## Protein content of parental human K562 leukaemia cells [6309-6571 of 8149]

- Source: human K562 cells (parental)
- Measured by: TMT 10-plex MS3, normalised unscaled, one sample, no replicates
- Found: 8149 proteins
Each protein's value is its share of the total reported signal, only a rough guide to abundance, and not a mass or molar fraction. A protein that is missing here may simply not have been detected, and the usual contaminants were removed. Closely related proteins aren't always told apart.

gene	accession	share (ppm)
PDK3	Q15120	14
GKAP1	Q5VSY0	14
DNMT3A	Q9Y6K1	14
SLC52A2	Q9HAB3	14
B4GALT1	P15291	14
DPY19L3	Q6ZPD9	14
FBXO18	GENCDS_ENST00000379999.6	14
GABARAPL1	Q9H0R8	14
RNF10	Q8N5U6	14
MRPL23	Q16540	14
CDR2	Q01850	14
RBFA	Q8N0V3	14
MAF1	Q9H063	14
CASTOR2	A6NHX0	14
MGRN1	O60291	14
CD22	P20273	14
METTL6	Q8TCB7	14
TPM2	P07951	14
ZFYVE21	Q9BQ24	14
HPDL	Q96IR7	14
ATP11A	P98196	14
PCNX3	Q9H6A9	14
CCDC14	Q49A88	14
SMPD2	O60906	14
ANAPC13	Q9BS18	14
COX19	Q49B96	14
RIC8B	Q9NVN3	14
MZT2B	Q6NZ67	14
RFX3	P48380	14
RABIF	P47224	14
TPRN	Q4KMQ1	14
PER3	P56645	14
GPAT3	Q53EU6	14
GLRX	P35754	14
SKP2	Q13309	14
IFT122	Q9HBG6	14
FANCA	O15360	14
KLHL26	Q53HC5	14
CMTM3	Q96MX0	14
NR2C2AP	Q86WQ0	14
SUMF1	Q8NBK3	14
DCAF15	Q66K64	14
KPTN	Q9Y664	14
TUBB3	Q13509	14
DLG3	Q92796	14
ZNF8	P17098	14
BORCS7-ASMT	GENCDS_ENST00000299353.6	14
SFT2D3	Q587I9	14
NAB1	Q13506	14
HPS1	Q92902	14
CST3	P01034	14
LYSMD3	Q7Z3D4	14
GFI1B	Q5VTD9	14
AKAP10	O43572	14
H1F0	GENCDS_ENST00000340857.3	14
MMAA	Q8IVH4	14
ASXL1	Q8IXJ9	14
NFATC4	Q14934	14
ARRDC1	Q8N5I2	14
PHYHD1	Q5SRE7	14
GCHFR	P30047	14
KLHL18	O94889	14
PIMREG	Q9BSJ6	13
KLHDC8B	Q8IXV7	13
CYTH2	Q99418	13
GAA	P10253	13
TMEM50B	P56557	13
NUDT6	P53370	13
HERPUD1	Q15011	13
DAG1	Q14118	13
DDX3Y	O15523	13
C16orf91	GENCDS_ENST00000442039.2	13
HSPBAP1	Q96EW2	13
ADAMTSL4	Q6UY14	13
PRICKLE3	O43900	13
PLEKHG4	Q58EX7	13
AGFG2	O95081	13
KIFC3	Q9BVG8	13
SDHC	Q99643	13
DHX32	Q7L7V1	13
DVL3	Q92997	13
AEBP2	Q6ZN18	13
MALSU1	Q96EH3	13
FOXL2	P58012	13
TNFRSF1B	P20333	13
SPRYD3	Q8NCJ5	13
APEX2	Q9UBZ4	13
KAZN	Q674X7	13
AL022312.1	GENCDS_ENST00000637854.1	13
TCEAL1	Q15170	13
DEGS1	O15121	13
CRTC1	Q6UUV9	13
KATNAL1	Q9BW62	13
RPP25L	Q8N5L8	13
ICAM2	P13598	13
MSRA	Q9UJ68	13
DNAJB2	P25686	13
TRMT2B	Q96GJ1	13
LRRC14B	A6NHZ5	13
FGD3	Q5JSP0	13
SCMH1	Q96GD3	13
KIAA1586	Q9HCI6	13
NCALD	P61601	13
STK25	O00506	13
RAB28	P51157	13
PHF12	Q96QT6	13
SLC27A1	Q6PCB7	13
NCF4	Q15080	13
TRIO	O75962	13
MIEF2	Q96C03	13
C1orf122	Q6ZSJ8	13
SNRK	Q9NRH2	13
PLEKHB2	Q96CS7	13
GFOD1	Q9NXC2	13
UBC	P0CG48	13
CFH	P08603	13
MAPT	P10636	13
FBXW2	Q9UKT8	13
G0S2	P27469	13
ZNF526	Q8TF50	13
KIAA0586	Q9BVV6	13
RTL8C	GENCDS_ENST00000257013.8	13
MSL2	Q9HCI7	13
LAPTM4A	Q15012	13
OVCA2	Q8WZ82	13
ZBTB7A	O95365	13
TAF8	Q7Z7C8	13
DENND3	A2RUS2	13
MEA1	Q16626	13
MAGEA3	P43357	13
PPTC7	Q8NI37	13
ERN1	O75460	13
PARD6B	Q9BYG5	13
WDR83	Q9BRX9	13
IGF1R	P08069	13
SMIM8	Q96KF7	13
FAM45A	GENCDS_ENST00000361432.2	13
FBXO21	O94952	13
MED9	Q9NWA0	13
ETS1	P14921	13
GGT1	P19440	13
SUPT20H	Q8NEM7	13
KIAA1551	GENCDS_ENST00000312561.8	13
SLC18B1	Q6NT16	13
ZDHHC6	Q9H6R6	13
GPATCH2	Q9NW75	13
MPHOSPH9	Q99550	13
INA	Q16352	13
NAXD	Q8IW45	13
CCDC18	Q5T9S5	13
SP110	Q9HB58	13
GPR75-ASB3	GENCDS_ENST00000406625.5	13
RFT1	Q96AA3	13
CHMP4C	Q96CF2	13
C8orf76	Q96K31	13
LAIR1	Q6GTX8	13
LTBP4	Q8N2S1	13
TSTD2	Q5T7W7	13
ZFAND5	O76080	13
TTN	Q8WZ42	13
ING2	Q9H160	13
CCNT2	O60583	13
SUPT7L	O94864	13
ZNF316	A6NFI3	13
RAD54B	Q9Y620	13
HCFC2	Q9Y5Z7	13
TMEM185B	Q9H7F4	13
LNX1	Q8TBB1	13
SLC30A6	Q6NXT4	13
DCUN1D3	Q8IWE4	13
ZDHHC17	Q8IUH5	13
CAMKMT	Q7Z624	13
AKR1C3	P42330	13
RAB20	Q9NX57	13
POMGNT1	Q8WZA1	13
C12orf4	GENCDS_ENST00000545746.5	13
TMEM237	Q96Q45	13
SCAPER	Q9BY12	12
MNT	Q99583	12
POLL	Q9UGP5	12
MRFAP1	Q9Y605	12
CDCA7	Q9BWT1	12
EXTL2	Q9UBQ6	12
CCM2	Q9BSQ5	12
PTRH1	Q86Y79	12
NOMO1	Q15155	12
E2F4	Q16254	12
ECHDC3	Q96DC8	12
SHQ1	Q6PI26	12
LHPP	Q9H008	12
CDR2L	Q86X02	12
TRPM2	O94759	12
ANKHD1	Q8IWZ3	12
SDHAF4	Q5VUM1	12
CDK11A	Q9UQ88	12
SLC30A10	Q6XR72	12
ITPKC	Q96DU7	12
CT55	Q8WUE5	12
KIAA0930	Q6ICG6	12
CISD3	P0C7P0	12
RAD51B	O15315	12
CHKB	Q9Y259	12
SRF	P11831	12
TCEANC2	Q96MN5	12
BCORL1	Q5H9F3	12
DGCR6L	Q9BY27	12
ENG	P17813	12
DCAF5	Q96JK2	12
E4F1	Q66K89	12
CENPM	Q9NSP4	12
UNG	P13051	12
RBM38	Q9H0Z9	12
AHSP	Q9NZD4	12
ZNF511	Q8NB15	12
DMAC2	Q9NW81	12
POC5	Q8NA72	12
ZNF670	Q9BS34	12
B4GAT1	O43505	12
SARAF	Q96BY9	12
PXMP4	Q9Y6I8	12
TM7SF2	O76062	12
VHL	P40337	12
KAT6B	Q8WYB5	12
SP2	Q02086	12
TMEM223	A0PJW6	12
KBTBD4	Q9NVX7	12
ING4	Q9UNL4	12
LRIG1	Q96JA1	12
GALNT14	Q96FL9	12
STXBP6	Q8NFX7	12
LPXN	O60711	12
OSBPL7	Q9BZF2	12
GPANK1	O95872	12
PIP4P2	Q8N4L2	12
ALKBH1	Q13686	12
LEPROT	O15243	12
MAPK13	O15264	12
GOLT1B	Q9Y3E0	12
AP1AR	Q63HQ0	12
NUMBL	Q9Y6R0	12
LAPTM5	Q13571	12
TMEM186	Q96B77	12
RNF13	O43567	12
TANC2	Q9HCD6	12
CLEC14A	Q86T13	12
STK17B	O94768	12
ZSCAN21	Q9Y5A6	12
IL1RAP	Q9NPH3	12
MON1A	Q86VX9	12
RFX7	Q2KHR2	12
C16orf70	GENCDS_ENST00000219139.7	12
DEPDC5	O75140	12
TADA2A	O75478	12
ZC3H12A	Q5D1E8	12
SREBF1	P36956	12
DNAJC25	Q9H1X3	12
STK19	GENCDS_ENST00000375333.2	12
ACTR3B	Q9P1U1	12
ATF6B	Q99941	12
TRIM37	O94972	12
C9orf40	Q8IXQ3	12
PPP2R3B	Q9Y5P8	12
FAM117B	Q6P1L5	12